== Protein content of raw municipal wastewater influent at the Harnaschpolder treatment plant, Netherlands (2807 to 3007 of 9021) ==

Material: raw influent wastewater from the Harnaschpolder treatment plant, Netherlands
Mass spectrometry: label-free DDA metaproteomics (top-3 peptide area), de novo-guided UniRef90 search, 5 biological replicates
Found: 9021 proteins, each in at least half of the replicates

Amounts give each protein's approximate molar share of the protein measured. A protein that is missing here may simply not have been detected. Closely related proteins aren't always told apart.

gene or accession	protein name	matched species	abundance (ppm)
Tola_0052	Periplasmic binding protein/LacI transcriptional regulator	Tolumonas auensis	51
HMPREF9695_00048	ABC transporter domain-containing protein	Afipia broomeae	51
GOM49_03100	BMP family ABC transporter substrate-binding protein	Clostridium bovifaecis	51
DI563_20560	Phasin (PHA-granule associated protein)	Variovorax paradoxus	51
purC	Phosphoribosylaminoimidazole-succinocarboxamide synthase	Faecalibacterium cf.	51
A0A142X574	Glyceraldehyde-3-phosphate dehydrogenase		51
malP_1	Alpha-1 4 glucan phosphorylase	Blautia obeum	51
A0A927TX82	Alpha-1 4 glucan phosphorylase		51
malP_2	Alpha-1 4 glucan phosphorylase	Blautia wexlerae	51
R5KA14	Alpha-1 4 glucan phosphorylase		51
A0A7U9R9P1	Alpha-1 4 glucan phosphorylase		51
A0A7X8L8A2	Alpha-1 4 glucan phosphorylase		51
UniRef90_UPI0025BA98DC	glycogen/starch/alpha-glucan phosphorylase		51
glgP	Alpha-1 4 glucan phosphorylase	Blautia massiliensis	51
UniRef90_UPI0025EB84A9	glycogen/starch/alpha-glucan phosphorylase		51
A0A1C5VVB6	Alpha-1 4 glucan phosphorylase		51
UniRef90_UPI0024095D3F	glycogen/starch/alpha-glucan phosphorylase		51
Sterm_1983	Alpha-1 4 glucan phosphorylase	Sebaldella termitidis	51
UniRef90_UPI000B1F0586	glycogen/starch/alpha-glucan phosphorylase		51
SAMN05216249_105114	Alpha-1 4 glucan phosphorylase	Acetitomaculum ruminis	51
A0A1I2SS72	Alpha-1 4 glucan phosphorylase		51
IAA21_04775	Alpha-1 4 glucan phosphorylase	Candidatus Blautia faecigallinarum	51
pckA	Phosphoenolpyruvate carboxykinase (ATP)	Aggregatimonas sangjinii	51
LOC110755031	Vicilin-like antimicrobial peptides 2-2	Prunus avium	51
UniRef100_UPI0026E1CB40	PL29 family lyase N-terminal domain-containing protein		51
GAS37_10265	DUF4988 domain-containing protein	Phocaeicola vulgatus	51
UniRef90_UPI0028A87237	cell surface protein		51
P0C5E5	Prolamin PPROL 14E	Oryza sativa	51
rpsD	Small ribosomal subunit protein uS4	Acinetobacter baylyi	51
Psyc_0251	DUF2382 domain-containing protein	Psychrobacter arcticus	51
acnB	Aconitate hydratase B	Arcobacter acticola	51
DKB62_11315	Outer membrane insertion signal	Megasphaera stantonii	51
A0A0U5P368	Glutamate synthase		51
A0A8C2SVP3	Alpha-1 4 glucan phosphorylase	Coturnix japonica	51
A0A369VHY7	Polyisoprenoid-binding protein		51
atpA	ATP synthase subunit alpha	Psychrobacter arcticus	51
G2HSI2	Threonine--tRNA ligase		51
UniRef90_UPI0025BFCF62	molecular chaperone DnaK		50
A0A1Y4RP11	ABC transporter substrate-binding protein		50
DFR36_1091	Putative porin	Melaminivora alkalimesophila	50
UniRef90_UPI00191B01ED	OmpA family protein		50
E5Z56_05960	NIF system FeS cluster assembly NifU N-terminal domain-containing protein	Ruminococcus bovis	50
A0A2M7FTH2	Transcription termination/antitermination protein NusG		50
A0A5C9CVQ6	Transcription termination/antitermination protein NusG		50
C3729_07115	Outer membrane transport family protein	Cloacibacterium normanense	50
tuf	Elongation factor Tu	Alistipes shahii	50
HMPREF1058_01365	DUF4988 domain-containing protein	Phocaeicola vulgatus	50
UniRef100_UPI001573EE2B	maltoporin		50
UniRef90_UPI0008A980F0	50S ribosomal protein L23		50
rplW	Large ribosomal subunit protein uL23	Streptococcus merionis	50
UniRef90_UPI0029314FB4	NADP-specific glutamate dehydrogenase		50
A0A3R6N164	Pyruvate:ferredoxin oxidoreductase		50
tpiA	Triosephosphate isomerase	Faecalibacterium prausnitzii	50
pgk	Phosphoglycerate kinase	Cloacibacterium normanense	50
porA	Pyruvate:ferredoxin oxidoreductase	Agathobacter rectalis	50
A0A1Z9MEX2	Elongation factor Tu		50
UniRef90_UPI00259C9D7B	MotA/TolQ/ExbB proton channel family protein		50
paaH	3-hydroxyacyl-CoA dehydrogenase signature	Anaerobutyricum hallii	50
DW001_08475	Acyl-CoA dehydrogenase	Agathobacter rectalis	50
A0A1Q6JTH2	CTP synthase		50
R5VR79	CTP synthase		50
UniRef90_UPI00082A2C02	CTP synthase		50
UniRef90_UPI001C10197A	CTP synthase		50
R7I4V1	CTP synthase		50
pyrG	CTP synthase	Hungatella hathewayi	50
R5ILF1	CTP synthase		50
A0A3D5MY01	CTP synthase		50
A0A3R6PAW1	CTP synthase		50
A0A1C5YDW9	CTP synthase		50
F0Z3M8	CTP synthase		50
A0A1C5KVN1	CTP synthase		50
A0A1C5XYX0	CTP synthase		50
pyrG	CTP synthase	Mordavella massiliensis	50
A0A316TJR3	CTP synthase		50
A7VC35	CTP synthase		50
UniRef90_UPI0025BB6459	CTP synthase		50
UniRef90_UPI001FD1A02E	CTP synthase		50
A0A174PS10	CTP synthase		50
F7V879	CTP synthase		50
A0A7V6R667	CTP synthase		50
A0A1C5XJQ9	CTP synthase		50
A0A0F0CCC2	CTP synthase		50
A0A1Q6M2Y0	CTP synthase		50
pyrG	CTP synthase	Clostridium neonatale	50
R5DZL6	CTP synthase		50
pyrG	CTP synthase	Lactonifactor longoviformis	50
rplK	Large ribosomal subunit protein uL11	Acinetobacter baylyi	50
UniRef90_UPI00189BE63E	hypothetical protein		50
LCN1	Lipocalin-1	Homo sapiens	50
UniRef90_UPI00004508C8	Von Ebner's gland protein		50
UniRef90_UPI001FB0701A	lipocalin-1 isoform X1		50
sucD	Aldehyde dehydrogenase EutE	Anaerobutyricum hallii	50
G3N0V0	Ig-like domain-containing protein		50
fbp_2	Fructose-1 6-bisphosphatase class 1	Acinetobacter johnsonii	50
RUM_04490	Pyruvate phosphate dikinase	Ruminococcus champanellensis	49
UniRef90_UPI00189E9593	flagellin		49
A0A3A6CJN4	Carbon starvation protein A		49
A0A1C5LBH0	Autoinducer 2-binding protein lsrB		49
tufB	Elongation factor Tu chloroplastic	Symbiodinium microadriaticum	49
tufA	Elongation factor Tu chloroplastic	Symbiodinium natans	49
tuf	Elongation factor Tu chloroplastic	Symbiodinium necroappetens	49
A0A812KN07	Tuf protein		49
ilvC	Ketol-acid reductoisomerase (NADP(+))	Aeromonas hydrophila	49
BHF72_0386	Dipeptidyl-peptidase	Cloacibacterium normanense	49
SLURP1	Secreted Ly-6/uPAR-related protein 1	Homo sapiens	49
UniRef90_UPI00071AFB04	Secreted Ly-6/uPAR-related protein 1		49
lipO	Lipoprotein lplA	Faecalibacterium prausnitzii	49
A0AA46QGP6	Porin		49
UniRef90_UPI002619F085	TAXI family TRAP transporter solute-binding subunit		49
UniRef90_UPI00196A1D79	von Willebrand factor-XTEN-Fc		49
A0A9P1KTI4	DNA-binding protein HU-alpha		49
hupA	DNA-binding protein HU-alpha	Salmonella enterica	49
Q609_ECAC02832G0002	DNA-binding protein HU-alpha	Escherichia coli	49
hupA	DNA-binding protein HU-alpha	Escherichia coli	49
UniRef90_UPI00111D19AC	nucleoid-associated protein HU-alpha		49
hupA	DNA-binding protein HU-alpha	Buttiauxella agrestis	49
UniRef90_UPI000A1E367F	nucleoid-associated protein HU-alpha		49
A0AA35H4S6	DNA-binding protein HU-alpha		49
DW028_06050	Flagellin	Agathobacter rectalis	49
A0A3S0JZY8	Large ribosomal subunit protein uL2		49
HOO34_02135	Major outer membrane protein	Aliarcobacter cryaerophilus	49
eno	Enolase	Halarcobacter anaerophilus	49
UniRef90_UPI001654710C	type I glyceraldehyde-3-phosphate dehydrogenase		49
rplL	Large ribosomal subunit protein bL12	Fluviicoccus keumensis	49
UniRef90_UPI0023E150D5	nucleophosmin-like		49
R7LDV7	Triosephosphate isomerase		49
P17314	Alpha-amylase/trypsin inhibitor CM3	Triticum aestivum	49
rpsD	Small ribosomal subunit protein uS4	Aliarcobacter cryaerophilus	48
A0A564W167	Xylulose-5-phosphate/fructose-6-phosphate phosphoketolase		48
A0A494TFM3	Carboxyl-terminal protease family protein		48
SAMN02745977_01699	Nitrite reductase (NO-forming) / hydroxylamine reductase	Brachymonas denitrificans	48
DW064_04555	DUF5123 domain-containing protein	Segatella copri	48
UniRef100_UPI0029B03D34	ketol-acid reductoisomerase		48
LDHA	L-lactate dehydrogenase A chain	Gallus gallus	48
FYJ72_09625	Winged helix-turn-helix domain-containing protein	Segatella copri	48
UniRef90_UPI00271D8744	chaperonin GroEL		48
NCTC10698_00948	Outer membrane porin protein 32	Comamonas testosteroni	48
UniRef90_UPI0021140756	porin		48
cycB_2	Cyclodextrin-binding protein	Roseburia faecis	48
CJ673_02905	Sulfurtransferase	Aliarcobacter cryaerophilus	48
UniRef90_UPI0006232AB4	hypothetical protein		48
rplJ	Large ribosomal subunit protein uL10	Streptococcus suis	48
pqqL	Zinc-dependent peptidase M16 family	Aliarcobacter cibarius	48
SMPDL3B	Acid sphingomyelinase-like phosphodiesterase 3b	Homo sapiens	48
A0A6L4BCA2	Lon protease		48
G113_12758	Fructose-bisphosphate aldolase	Aeromonas molluscorum	48
A0A2G6VTP7	Outer membrane protein OmpA-like peptidoglycan-associated protein		48
A0A6S6XJZ4	Acetyl-CoA acetyltransferase		47
UniRef90_UPI001FFC40B4	DUF4214 domain-containing protein		47
A0A366MNH4	Small ribosomal subunit protein uS17		47
rpsQ	Small ribosomal subunit protein uS17	Arcobacter acticola	47
ldh	L-lactate dehydrogenase	Trichococcus ilyis	47
UniRef100_UPI001260D789	peptidylprolyl isomerase		47
UniRef100_UPI0021B6B8E6	peptidylprolyl isomerase		47
UniRef100_UPI001260B9C0	peptidylprolyl isomerase		47
slyD	Peptidyl-prolyl cis-trans isomerase	Aliarcobacter butzleri	47
AF76_08840	Peptidyl-prolyl cis-trans isomerase	Aliarcobacter butzleri	47
UniRef100_UPI00125FBF78	peptidylprolyl isomerase		47
AF77_07095	Peptidyl-prolyl cis-trans isomerase	Aliarcobacter butzleri	47
AF80_01345	Peptidyl-prolyl cis-trans isomerase	Aliarcobacter butzleri	47
AA20_03120	Peptidyl-prolyl cis-trans isomerase	Aliarcobacter butzleri	47
A0A837JIK9	Peptidyl-prolyl cis-trans isomerase		47
UniRef100_UPI001EDFFFA7	peptidylprolyl isomerase		47
UniRef100_UPI0021B19538	peptidylprolyl isomerase		47
UniRef100_UPI001919C842	peptidylprolyl isomerase		47
UniRef90_UPI0018E7375C	porin		47
UniRef90_UPI00203DACBC	S-layer homology domain-containing protein		47
A0AA42NQL0	YadA C-terminal domain-containing protein		47
pgi	Glucose-6-phosphate isomerase	Trichococcus ilyis	47
JEQ12_012390	Uromodulin	Ovis aries	47
ugpC	sn-glycerol-3-phosphate import ATP-binding protein UgpC	Agathobacter rectalis	47
BJN41_03430	OmpA-like domain-containing protein	Acinetobacter towneri	47
UniRef90_UPI00042A6A05	30S ribosomal protein S5		47
A0A9E0A986	Urease accessory protein UreG		47
SAMN05421749_102295	Electron transfer flavoprotein-ubiquinone oxidoreductase	Acinetobacter marinus	47
UniRef90_UPI002781CF56	electron transfer flavoprotein-ubiquinone oxidoreductase		47
A0A5C8C2Z8	Electron transfer flavoprotein-ubiquinone oxidoreductase		47
UniRef90_UPI0028ABC49F	fructose PTS transporter subunit IIA		47
A0A356I9Y9	PTS fructose transporter subunit IIC		47
groEL	Chaperonin GroEL	Psychrobacter arcticus	47
napD	Chaperone NapD	Aliarcobacter cryaerophilus	47
R6LSW7	Flagellin		47
N9QN09	Acyl-CoA dehydrogenase		46
PRU_2189	DUF2795 domain-containing protein	Xylanibacter ruminicola	46
UniRef90_UPI002091237D	DUF2795 domain-containing protein		46
BN938_2847	DUF2795 domain-containing protein	Mucinivorans hirudinis	46
Q12AW2	Amino acid/amide ABC transporter substrate-binding protein HAAT family		46
A0A349PXE9	SLH domain-containing protein		46
A0A1B8WXU5	Large ribosomal subunit protein bL12		46
A0A133SKF4	Large ribosomal subunit protein bL12		46
IV74_GL000198	CSD domain-containing protein	Carnobacterium divergens	46
UniRef100_UPI0003A4D20A	tetratricopeptide repeat protein		46
LOC110415043	Lipoxygenase	Herrania umbratica	46
A0A1C5LAK0	Purine-binding protein BAB2_0673		46
UniRef90_UPI001CF52817	pyruvate:ferredoxin (flavodoxin) oxidoreductase		46
A0A258Q769	Large ribosomal subunit protein uL2		46
dnaN	Beta sliding clamp	Cloacibacterium normanense	46
A0A3D1HNV3	Malate dehydrogenase		46
UniRef90_UPI0018AA0BF8	hypothetical protein		46
DW026_05255	DUF4988 domain-containing protein	Segatella copri	46
BHF72_0369	Tetracycline resistance protein TetQ	Cloacibacterium normanense	46